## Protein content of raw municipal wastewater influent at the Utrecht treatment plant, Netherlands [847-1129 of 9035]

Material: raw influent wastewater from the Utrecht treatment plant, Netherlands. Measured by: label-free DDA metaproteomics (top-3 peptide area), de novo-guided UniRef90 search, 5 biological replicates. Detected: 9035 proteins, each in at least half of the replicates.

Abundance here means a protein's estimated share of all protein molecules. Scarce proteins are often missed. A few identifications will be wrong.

| rank | id | name | organism | share (%) |
| --- | --- | --- | --- | --- |
| 847 | fla | Flagellin | Arcobacter ellisii | 0.019 |
| 848 | A0A258NH36 | H.8-like outer-membrane lipoprotein |  | 0.019 |
| 849 | prpC | Citrate synthase | Arcobacter acticola | 0.019 |
| 850 | SERPINC1 | Antithrombin-III | Homo sapiens | 0.019 |
| 851 | fliC_2 | Flagellin | Roseburia faecis | 0.019 |
| 852 | PREVCOP_04055 | Aldose 1-epimerase | Segatella copri | 0.019 |
| 853 | A0A9E0K149 | Large ribosomal subunit protein bL12 |  | 0.019 |
| 854 | A0A3R6QQI3 | Argininosuccinate lyase |  | 0.019 |
| 855 | ylqB | Peptidase C-terminal archaeal/bacterial domain-containing protein | Agathobacter rectalis | 0.019 |
| 856 | A0A949PRG1 | Porin |  | 0.019 |
| 857 | UniRef100_UPI0007314F8E | maltoporin |  | 0.019 |
| 858 | A0A178GA12 | OmpA-like domain-containing protein |  | 0.019 |
| 859 | J1777_13305 | Phasin family protein | Comamonas denitrificans | 0.019 |
| 860 | acpP | Acyl carrier protein | Bergeyella zoohelcum | 0.019 |
| 861 | UniRef90_UPI000E0D2F2D | NADP-dependent isocitrate dehydrogenase |  | 0.019 |
| 862 | F7D97_06625 | RagB/SusD family nutrient uptake outer membrane protein | Segatella copri | 0.019 |
| 863 | F7D42_10765 | SusE outer membrane protein domain-containing protein | Segatella copri | 0.019 |
| 864 | A0A143G6M3 | Large ribosomal subunit protein uL29 |  | 0.019 |
| 865 | A0A373KKU8 | LPXTG cell wall anchor domain-containing protein |  | 0.019 |
| 866 | rplE | Large ribosomal subunit protein uL5 | Segatella oulorum | 0.019 |
| 867 | C4N26_00535 | Uncharacterized protein | Faecalibacterium prausnitzii | 0.019 |
| 868 | Q647G9 | Conglutin | Arachis hypogaea | 0.019 |
| 869 | UniRef90_UPI00001119AA | D-GLYCERALDEHYDE-3-PHOSPHATE DEHYDROGENASE |  | 0.019 |
| 870 | glnA | Glutamine synthetase | Zoogloea ramigera | 0.019 |
| 871 | UniRef90_UPI000BB34849 | 50S ribosomal protein L3 |  | 0.018 |
| 872 | rplC | Large ribosomal subunit protein uL3 | Flavobacterium silvaticum | 0.018 |
| 873 | A0A519K9K4 | Large ribosomal subunit protein uL3 |  | 0.018 |
| 874 | UniRef90_UPI001F145F2C | 50S ribosomal protein L3 |  | 0.018 |
| 875 | UniRef90_UPI0022254C7F | 50S ribosomal protein L3 |  | 0.018 |
| 876 | UniRef90_UPI002010A8EC | 50S ribosomal protein L3 |  | 0.018 |
| 877 | UniRef90_UPI00272F5056 | IMP dehydrogenase |  | 0.018 |
| 878 | M094_2771 | DUF4988 domain-containing protein | Bacteroides uniformis | 0.018 |
| 879 | UniRef90_UPI0026703D57 | EF-Tu/IF-2/RF-3 family GTPase |  | 0.018 |
| 880 | FCGBP | IgGFc-binding protein | Homo sapiens | 0.018 |
| 881 | D3IBV3 | Acyl carrier protein |  | 0.018 |
| 882 | AACT_0560 | Cytochrome c putative nitric oxide reductase small subunit | Arcobacter acticola | 0.018 |
| 883 | tpx | Thiol peroxidase | Aliarcobacter cryaerophilus | 0.018 |
| 884 | porA | Pyruvate:ferredoxin oxidoreductase | Faecalibacterium prausnitzii | 0.018 |
| 885 | A0A954NUT0 | Peroxiredoxin |  | 0.018 |
| 886 | A0A954S4G7 | Peroxiredoxin |  | 0.018 |
| 887 | CCDG5_1655 | Extracellular solute-binding protein | [Clostridium] cellulosi | 0.018 |
| 888 | rplN | Large ribosomal subunit protein uL14 | Acinetobacter baylyi | 0.018 |
| 889 | TQ39_03635 | ABC transporter substrate-binding protein | Ruthenibacterium lactatiformans | 0.018 |
| 890 | A0A494TDT7 | Phosphate acetyltransferase |  | 0.018 |
| 891 | HMPREF9220_0427 | SLH domain-containing protein | Dialister micraerophilus | 0.018 |
| 892 | ERS852582_01709 | TAT (Twin-arginine translocation) pathway signal sequence | Faecalibacterium prausnitzii | 0.018 |
| 893 | P16348 | Aspartic protease inhibitor 11 | Solanum tuberosum | 0.018 |
| 894 | P17979 | Aspartic protease inhibitor 8 | Solanum tuberosum | 0.018 |
| 895 | UniRef90_UPI0000551BAE | Carboxypeptidase B |  | 0.018 |
| 896 | UniRef90_UPI002619E325 | phosphoenolpyruvate carboxykinase (ATP) |  | 0.018 |
| 897 | PREVCOP_04062 | Transketolase thiamine diphosphate binding domain protein | Segatella copri | 0.018 |
| 898 | ACE | Angiotensin-converting enzyme | Homo sapiens | 0.018 |
| 899 | A0A5C8BZU1 | Cell surface protein |  | 0.018 |
| 900 | A0A9D9YK98 | Urease subunit alpha |  | 0.018 |
| 901 | ITLN2 | Intelectin-2 | Homo sapiens | 0.018 |
| 902 | C4N21_04840 | C4-dicarboxylate ABC transporter substrate-binding protein | Faecalibacterium prausnitzii | 0.018 |
| 903 | rpsP | Small ribosomal subunit protein bS16 | Segatella copri | 0.018 |
| 904 | UniRef90_UPI001922E370 | flagellin |  | 0.018 |
| 905 | rplM | Large ribosomal subunit protein uL13 | Aeromonas hydrophila | 0.018 |
| 906 | F7D42_00170 | RagB/SusD family nutrient uptake outer membrane protein | Segatella copri | 0.018 |
| 907 | B0174_02970 | Biotin carboxyl carrier protein of acetyl-CoA carboxylase | Arcobacter caeni | 0.018 |
| 908 | accB | Acetyl-CoA carboxylase biotin carboxyl carrier protein | Arcobacter suis | 0.018 |
| 909 | UniRef90_UPI002FE2D058 | ketol-acid reductoisomerase |  | 0.018 |
| 910 | UniRef90_UPI001899CFA2 | flagellin |  | 0.018 |
| 911 | A0A395YM90 | 6-phospho-alpha-glucosidase |  | 0.018 |
| 912 | R9J2D3 | Small ribosomal subunit protein uS19 |  | 0.018 |
| 913 | rpsS | Small ribosomal subunit protein uS19 | Lacrimispora saccharolytica | 0.018 |
| 914 | rpsS | Small ribosomal subunit protein uS19 | Oribacterium parvum | 0.018 |
| 915 | rpsS | Small ribosomal subunit protein uS19 | Lachnoclostridium phytofermentans | 0.018 |
| 916 | A0A940BHX8 | Small ribosomal subunit protein uS19 |  | 0.018 |
| 917 | rpsS | Small ribosomal subunit protein uS19 | Mobilisporobacter senegalensis | 0.018 |
| 918 | rpsS | Small ribosomal subunit protein uS19 | Lachnospira eligens | 0.018 |
| 919 | rpsS | Small ribosomal subunit protein uS19 | [Clostridium] aminophilum | 0.018 |
| 920 | R9KR58 | Small ribosomal subunit protein uS19 |  | 0.018 |
| 921 | A0A0D0SHL1 | Small ribosomal subunit protein uS19 |  | 0.018 |
| 922 | rpsS | Small ribosomal subunit protein uS19 | Wujia chipingensis | 0.018 |
| 923 | A0A940AN62 | Small ribosomal subunit protein uS19 |  | 0.018 |
| 924 | A0A3R6LUM9 | Small ribosomal subunit protein uS19 |  | 0.018 |
| 925 | UniRef90_UPI00051C197C | 30S ribosomal protein S19 |  | 0.018 |
| 926 | rpsS | Small ribosomal subunit protein uS19 | Acetitomaculum ruminis | 0.018 |
| 927 | rpsS | Small ribosomal subunit protein uS19 | Blautia liquoris | 0.018 |
| 928 | rpsS | Small ribosomal subunit protein uS19 | Anaerostipes hadrus | 0.018 |
| 929 | rpsS | Small ribosomal subunit protein uS19 | Faecalicatena orotica | 0.018 |
| 930 | rpsS | Small ribosomal subunit protein uS19 | Shuttleworthella satelles | 0.018 |
| 931 | UniRef90_UPI0021C9132D | 30S ribosomal protein S19 |  | 0.018 |
| 932 | A0A350C115 | Small ribosomal subunit protein uS19 |  | 0.018 |
| 933 | rpsS | Small ribosomal subunit protein uS19 | Parasporobacterium paucivorans | 0.018 |
| 934 | R7HS47 | Small ribosomal subunit protein uS19 |  | 0.018 |
| 935 | A0A927YDN8 | Small ribosomal subunit protein uS19 |  | 0.018 |
| 936 | UniRef90_UPI0002CC4FD2 | type I glutamate--ammonia ligase |  | 0.018 |
| 937 | F7D25_02480 | OmpA family protein | Segatella copri | 0.018 |
| 938 | C8261_00760 | Superoxide dismutase | Pseudothauera lacus | 0.018 |
| 939 | sodB | Superoxide dismutase | Faucicola osloensis | 0.018 |
| 940 | UniRef100_UPI0021B497E2 | major outer membrane protein |  | 0.018 |
| 941 | UniRef90_UPI0021B497E2 | major outer membrane protein |  | 0.018 |
| 942 | tcrA | Homeostatic response regulator transcription factor HsrA | Aliarcobacter thereius | 0.017 |
| 943 | A0A425VZ53 | Ferrous iron transporter B |  | 0.017 |
| 944 | KH315_08155 | Twin-arginine translocation signal domain-containing protein | Faecalibacterium prausnitzii | 0.017 |
| 945 | A0A943TGJ0 | Ig-like domain-containing protein |  | 0.017 |
| 946 | UniRef90_UPI0025911216 | cell surface protein |  | 0.017 |
| 947 | UniRef90_UPI002B4B0F4F | fumarate hydratase |  | 0.017 |
| 948 | FTL | Ferritin light chain | Homo sapiens | 0.017 |
| 949 | UniRef90_UPI0007D8C4C9 | threonine synthase |  | 0.017 |
| 950 | thrC | Threonine synthase | Acinetobacter baylyi | 0.017 |
| 951 | ERS852420_03082 | Maltose-binding periplasmic proteins/domains | Roseburia faecis | 0.017 |
| 952 | A0A6N9P5S9 | Cobalamin biosynthesis protein CobW |  | 0.017 |
| 953 | etfA | Electron transfer flavoprotein subunit alpha | Acinetobacter johnsonii | 0.017 |
| 954 | A0A928IY49 | Pyruvate phosphate dikinase |  | 0.017 |
| 955 | gpmI | 2 3-bisphosphoglycerate-independent phosphoglycerate mutase | Segatella copri | 0.017 |
| 956 | A0A374CM39 | 30S ribosomal protein S1 |  | 0.017 |
| 957 | A0A0C1CY86 | Alkyl hydroperoxide reductase |  | 0.017 |
| 958 | BHF72_0700 | TonB dependent receptor family protein | Cloacibacterium normanense | 0.017 |
| 959 | RUMCAL_02953 | Endoglucanase | Ruminococcus callidus | 0.017 |
| 960 | BHF72_2197 | Outer membrane insertion C-terminal signal domain protein | Cloacibacterium normanense | 0.017 |
| 961 | rpsS | Small ribosomal subunit protein uS19 | Arcobacter caeni | 0.017 |
| 962 | LOC127780554 | Bifunctional inhibitor/plant lipid transfer protein/seed storage helical domain-containing protein | Oryza glaberrima | 0.017 |
| 963 | gap | Glyceraldehyde-3-phosphate dehydrogenase | Subdoligranulum variabile | 0.017 |
| 964 | araA | L-arabinose isomerase | Segatella copri | 0.017 |
| 965 | HBA2 | Hemoglobin subunit alpha | Homo sapiens | 0.017 |
| 966 | HBA1 | Hemoglobin subunit alpha | Homo sapiens | 0.017 |
| 967 | UniRef90_UPI0021CCD940 | heat resistance protein YfdX2 |  | 0.017 |
| 968 | I3842_04G186000 | Cupin type-1 domain-containing protein | Carya illinoinensis | 0.017 |
| 969 | rplM | Large ribosomal subunit protein uL13 | Hoylesella saccharolytica | 0.017 |
| 970 | D3IJH9 | Large ribosomal subunit protein uL13 |  | 0.017 |
| 971 | rplL | Large ribosomal subunit protein bL12 | Phocaeicola vulgatus | 0.017 |
| 972 | UniRef100_UPI00046ADF2C | 50S ribosomal protein L7/L12 |  | 0.017 |
| 973 | KRT5 | Keratin, type II cytoskeletal 5 | Homo sapiens | 0.017 |
| 974 | SAMN02745977_02351 | Phosphatase | Brachymonas denitrificans | 0.017 |
| 975 | A0A415PLT9 | DUF6383 domain-containing protein |  | 0.016 |
| 976 | ccoO | Cytochrome-c oxidase cbb3-type subunit II | Aliarcobacter cryaerophilus | 0.016 |
| 977 | UniRef100_UPI00112F248D | cytochrome-c oxidase cbb3-type subunit II |  | 0.016 |
| 978 | DW150_03825 | Hsp20/alpha crystallin family protein | Phocaeicola vulgatus | 0.016 |
| 979 | UniRef100_UPI0020914C73 | Hsp20/alpha crystallin family protein |  | 0.016 |
| 980 | BHV80_03720 | Heat-shock protein | Phocaeicola vulgatus | 0.016 |
| 981 | DWW04_01455 | Hsp20/alpha crystallin family protein | Phocaeicola dorei | 0.016 |
| 982 | rplL | Large ribosomal subunit protein bL12 | Ornithobacterium rhinotracheale | 0.016 |
| 983 | UniRef90_UPI0025F83BBE | hypothetical protein |  | 0.016 |
| 984 | rpsM | Small ribosomal subunit protein uS13 | Acinetobacter baylyi | 0.016 |
| 985 | FPR_17280 | ABC-type sugar transport system periplasmic component | Faecalibacterium prausnitzii | 0.016 |
| 986 | STRIC_0021 | KR domain protein | Streptococcus ictaluri | 0.016 |
| 987 | A0A134CAA8 | B12 binding domain protein |  | 0.016 |
| 988 | UniRef90_UPI0021B4D648 | major outer membrane protein |  | 0.016 |
| 989 | UniRef100_UPI0021B4D648 | major outer membrane protein |  | 0.016 |
| 990 | tuf | Elongation factor Tu | Alistipes shahii | 0.016 |
| 991 | atpC | ATP synthase epsilon chain | Arcobacter cryaerophilus | 0.016 |
| 992 | atpC | ATP synthase epsilon chain | Aliarcobacter cryaerophilus | 0.016 |
| 993 | UniRef90_UPI00084A2E0E | PHOSPHOLIPASE A2 MEMBRANE ASSOCIATED |  | 0.016 |
| 994 | PLA2G2A | Phospholipase A2, membrane associated | Homo sapiens | 0.016 |
| 995 | R6T2P1 | Carbohydrate ABC transporter substrate-binding protein |  | 0.016 |
| 996 | Alide2_1370 | Nitrous-oxide reductase | Alicycliphilus denitrificans | 0.016 |
| 997 | HPX | Hemopexin | Homo sapiens | 0.016 |
| 998 | UniRef90_UPI0022E99295 | hypothetical protein |  | 0.016 |
| 999 | UniRef100_UPI001D086F53 | PL29 family lyase N-terminal domain-containing protein |  | 0.016 |
| 1000 | A0A3M2VQC2 | CSD domain-containing protein |  | 0.016 |
| 1001 | capB | Cold shock protein CapB | Pseudomonas fragi | 0.016 |
| 1002 | A0A9E9NPF7 | Large ribosomal subunit protein bL12 |  | 0.016 |
| 1003 | fbaA | Fructose-bisphosphate aldolase | Cloacibacterium normanense | 0.016 |
| 1004 | pgk | Phosphoglycerate kinase | Trichococcus ilyis | 0.016 |
| 1005 | tpiA | Triosephosphate isomerase | Cloacibacterium normanense | 0.016 |
| 1006 | A0A0N8WA25 | Fructose-bisphosphate aldolase |  | 0.016 |
| 1007 | A0A2N0URA4 | Dockerin domain-containing protein |  | 0.016 |
| 1008 | UniRef90_UPI00146E95BF | P-II family nitrogen regulator |  | 0.016 |
| 1009 | glnB | Nitrogen regulatory protein P-II | Faucicola atlantae | 0.016 |
| 1010 | glnK | Nitrogen regulatory protein P-II | Psychrobacter arcticus | 0.016 |
| 1011 | glnK | Nitrogen regulatory protein P-II 2 | Acinetobacter bereziniae | 0.016 |
| 1012 | UniRef100_UPI00223EF451 | 50S ribosomal protein L1 |  | 0.016 |
| 1013 | UniRef100_UPI000FE37C86 | 50S ribosomal protein L1 |  | 0.016 |
| 1014 | rplA | Large ribosomal subunit protein uL1 | Aeromonas media | 0.016 |
| 1015 | UniRef100_UPI0003D91930 | 50S ribosomal protein L1 |  | 0.016 |
| 1016 | A0A939VG52 | NIF system FeS cluster assembly NifU N-terminal domain-containing protein |  | 0.016 |
| 1017 | A2M | Alpha-2-macroglobulin | Homo sapiens | 0.016 |
| 1018 | N8VT73 | Phasin domain-containing protein |  | 0.016 |
| 1019 | UniRef100_UPI0021B443CD | thioredoxin |  | 0.016 |
| 1020 | UniRef100_UPI0021B512B3 | thioredoxin |  | 0.016 |
| 1021 | UniRef100_UPI0021B6AABB | thioredoxin |  | 0.016 |
| 1022 | D7V32_13445 | ribonucleoside-diphosphate reductase | Acinetobacter tianfuensis | 0.016 |
| 1023 | A0A0E2GJ17 | ribonucleoside-diphosphate reductase |  | 0.016 |
| 1024 | BKE30_09955 | Ribonucleoside-diphosphate reductase subunit beta | Alkanindiges hydrocarboniclasticus | 0.016 |
| 1025 | A0A924UZL9 | Ribonucleoside-diphosphate reductase subunit beta |  | 0.016 |
| 1026 | A0A143G5W2 | ribonucleoside-diphosphate reductase |  | 0.016 |
| 1027 | groES | Co-chaperonin GroES | Phocaeicola vulgatus | 0.016 |
| 1028 | frdC | Fumarate reductase cytochrome b subunit | Arcobacter suis | 0.016 |
| 1029 | G2HT66 | Fumarate reductase cytochrome b subunit |  | 0.016 |
| 1030 | A0A356I9K3 | Peptide ABC transporter ATP-binding protein |  | 0.016 |
| 1031 | R7L2T7 | Uncharacterized protein |  | 0.016 |
| 1032 | A0A0D3G669 | Bifunctional inhibitor/plant lipid transfer protein/seed storage helical domain-containing protein | Oryza barthii | 0.016 |
| 1033 | DW789_05630 | TonB-dependent receptor | Phocaeicola plebeius | 0.016 |
| 1034 | atpF | ATP synthase F0 complex b subunit | Aliarcobacter cryaerophilus | 0.016 |
| 1035 | ugpC | Sugar/spermidine/putrescine/iron/thiamine ABC transporter ATPase | Roseburia faecis | 0.016 |
| 1036 | G2HUR3 | Small ribosomal subunit protein uS5 |  | 0.016 |
| 1037 | carB | Carbamoyl-phosphate synthase large subunit | Segatella copri | 0.016 |
| 1038 | UniRef90_UPI001C6479EB | myosin heavy chain skeletal muscle adult-like |  | 0.016 |
| 1039 | TTR | Transthyretin | Coturnix japonica | 0.016 |
| 1040 | TTR | Transthyretin | Gallus gallus | 0.016 |
| 1041 | atpA | ATP synthase subunit alpha | Caloramator proteoclasticus | 0.016 |
| 1042 | MG293_006971 | Albumin | Ovis ammon | 0.016 |
| 1043 | 2A11 | Fruit-specific protein | Solanum lycopersicum | 0.015 |
| 1044 | A0A3D4D937 | SLH domain-containing protein |  | 0.015 |
| 1045 | GT728_06735 | Uncharacterized protein | Blautia wexlerae | 0.015 |
| 1046 | rplL | Large ribosomal subunit protein bL12 | Bifidobacterium adolescentis | 0.015 |
| 1047 | A0A943UN51 | Uncharacterized protein |  | 0.015 |
| 1048 | A0A258NCY6 | OmpA-like domain-containing protein |  | 0.015 |
| 1049 | DW079_07970 | Serpin family protein | Segatella copri | 0.015 |
| 1050 | A0A494T0H6 | Small ribosomal subunit protein bS6 |  | 0.015 |
| 1051 | rpsF | Small ribosomal subunit protein bS6 | Arcobacter sp. AZ-2023 | 0.015 |
| 1052 | rpsF | Small ribosomal subunit protein bS6 | Aliarcobacter cryaerophilus | 0.015 |
| 1053 | trxA | Thioredoxin | Segatella copri | 0.015 |
| 1054 | gdh | Glutamate dehydrogenase | Alistipes putredinis | 0.015 |
| 1055 | CKMT1A | Creatine kinase U-type, mitochondrial | Homo sapiens | 0.015 |
| 1056 | GJU80_03870 | Porin | Neisseria brasiliensis | 0.015 |
| 1057 | A0A1B8W0X0 | Flagellin |  | 0.015 |
| 1058 | F7D73_12005 | TonB-dependent receptor | Segatella copri | 0.015 |
| 1059 | UniRef100_UPI00242F67B5 | phosphopyruvate hydratase |  | 0.015 |
| 1060 | pyk | Pyruvate kinase | Trichococcus flocculiformis | 0.015 |
| 1061 | DW192_07895 | NigD-like protein | Segatella copri | 0.015 |
| 1062 | 12s globulin | 12s globulin | Avena sativa | 0.015 |
| 1063 | rpsF | Small ribosomal subunit protein bS6 | Segatella copri | 0.015 |
| 1064 | HMPREF0971_01589 | L-fucose isomerase C-terminal domain-containing protein | Segatella oris | 0.015 |
| 1065 | rpmA | Large ribosomal subunit protein bL27 | Aliarcobacter butzleri | 0.015 |
| 1066 | G2HZ02 | DNA gyrase subunit B |  | 0.015 |
| 1067 | Tola_0596 | Putative glycoporin | Tolumonas auensis | 0.015 |
| 1068 | UniRef90_UPI00261618B8 | flagellin |  | 0.015 |
| 1069 | UniRef90_UPI002954FB8A | porin |  | 0.015 |
| 1070 | R5V1N3 | Endoglucanase |  | 0.015 |
| 1071 | DSC1 | Desmocollin-1 | Homo sapiens | 0.015 |
| 1072 | UniRef90_UPI0007E90F21 | Desmocollin-1 |  | 0.015 |
| 1073 | UniRef90_UPI0018AA6E4C | hypothetical protein |  | 0.015 |
| 1074 | A0A417TZ22 | Flagellin |  | 0.015 |
| 1075 | UniRef90_UPI0006D849C7 | formate--tetrahydrofolate ligase |  | 0.015 |
| 1076 | pgi | Glucose-6-phosphate isomerase | Segatella copri | 0.015 |
| 1077 | D3IDI6 | Small ribosomal subunit protein uS12 |  | 0.015 |
| 1078 | UniRef100_UPI000E4DCDA3 | malate dehydrogenase |  | 0.015 |
| 1079 | UniRef100_UPI001C38452B | malate dehydrogenase |  | 0.015 |
| 1080 | F2Y51_22365 | Malate dehydrogenase | Phocaeicola dorei | 0.015 |
| 1081 | UniRef100_UPI000E4229AC | malate dehydrogenase |  | 0.015 |
| 1082 | CE91St7_05590 | Malate dehydrogenase | Phocaeicola dorei | 0.015 |
| 1083 | mdh_2 | Malate dehydrogenase | Phocaeicola vulgatus | 0.015 |
| 1084 | F2Z07_09760 | Malate dehydrogenase | Phocaeicola dorei | 0.015 |
| 1085 | A0A415Q601 | Malate dehydrogenase |  | 0.015 |
| 1086 | UniRef90_UPI0011DF3602 | major outer membrane protein |  | 0.015 |
| 1087 | SAMN06295912_13222 | Phasin protein | Edaphosphingomonas laterariae | 0.015 |
| 1088 | UniRef90_UPI001118E74D | hypothetical protein |  | 0.015 |
| 1089 | F7D42_00165 | Uncharacterized protein | Segatella copri | 0.015 |
| 1090 | tsf | Elongation factor Ts | Segatella copri | 0.015 |
| 1091 | sodB | Superoxide dismutase | Acinetobacter johnsonii | 0.015 |
| 1092 | A0A8C2SLS8 | Myosin-4 | Capra hircus | 0.015 |
| 1093 | A0A494T3D9 | Thioredoxin |  | 0.015 |
| 1094 | UniRef100_UPI0021B5A1AC | thioredoxin |  | 0.015 |
| 1095 | AFAEC_a0078 | Thioredoxin | Aliarcobacter faecis | 0.015 |
| 1096 | UniRef100_UPI0021B5B1A2 | thioredoxin |  | 0.015 |
| 1097 | UniRef100_UPI0011DF7178 | thioredoxin |  | 0.015 |
| 1098 | UniRef100_UPI0021B6DC05 | thioredoxin |  | 0.015 |
| 1099 | UniRef100_UPI00112F0F8C | thioredoxin |  | 0.015 |
| 1100 | UniRef100_UPI00112F477D | thioredoxin |  | 0.015 |
| 1101 | pta | Phosphate acetyltransferase | Faecalibacterium prausnitzii | 0.015 |
| 1102 | ahpC | Alkyl hydroperoxide reductase C | Comamonas flocculans | 0.015 |
| 1103 | UniRef90_UPI00082B77AA | major outer membrane protein |  | 0.015 |
| 1104 | rplY | 50S ribosomal protein L25 | Aliarcobacter trophiarum | 0.015 |
| 1105 | F7D42_11610 | Cell surface protein | Segatella copri | 0.015 |
| 1106 | LA374_02995 | Alkyl hydroperoxide reductase C | Aeromonas schubertii | 0.015 |
| 1107 | F7D73_06155 | Aminopeptidase | Segatella copri | 0.015 |
| 1108 | N9KKK9 | Porin domain-containing protein |  | 0.015 |
| 1109 | C801_00204 | 3-keto-disaccharide hydrolase domain-containing protein | Bacteroides uniformis | 0.015 |
| 1110 | UniRef90_UPI0029BBF20E | methionine--tRNA ligase |  | 0.015 |
| 1111 | RUMCAL_03221 | Glycosyl hydrolase family 48 | Ruminococcus callidus | 0.015 |
| 1112 | UniRef90_UPI0018AF53DE | 50S ribosomal protein L5 |  | 0.015 |
| 1113 | RP29_03255 | Cell surface protein | Acidovorax temperans | 0.015 |
| 1114 | B0174_01675 | Cytochrome C | Arcobacter caeni | 0.015 |
| 1115 | F7D97_01890 | DUF5115 domain-containing protein | Segatella copri | 0.015 |
| 1116 | ACRYA_1889 | Prohibitin family protein SPFH superfamily | Aliarcobacter cryaerophilus | 0.015 |
| 1117 | BvMPK_1610 | Outer membrane receptor proteins mostly Fe transport | Phocaeicola vulgatus | 0.015 |
| 1118 | UniRef100_UPI000E4FF262 | TonB-dependent receptor |  | 0.015 |
| 1119 | UniRef100_UPI001105776B | TonB-dependent receptor |  | 0.015 |
| 1120 | UniRef100_UPI001F244C44 | TonB-dependent receptor |  | 0.015 |
| 1121 | DW193_03665 | TonB-dependent receptor | Phocaeicola vulgatus | 0.015 |
| 1122 | UniRef100_UPI001F276266 | TonB-dependent receptor |  | 0.015 |
| 1123 | UniRef100_UPI0028089774 | TonB-dependent receptor |  | 0.015 |
| 1124 | UniRef100_UPI002A801EBF | TonB-dependent receptor |  | 0.015 |
| 1125 | UniRef100_UPI000E42F41A | TonB-dependent receptor |  | 0.015 |
| 1126 | E1I98_14465 | TonB-dependent receptor | Phocaeicola dorei | 0.015 |
| 1127 | RVH45_10300 | TonB-dependent receptor | Phocaeicola dorei | 0.015 |
| 1128 | F2Y51_10035 | TonB-dependent receptor | Phocaeicola dorei | 0.015 |
| 1129 | DW150_02545 | TonB-dependent receptor | Phocaeicola vulgatus | 0.015 |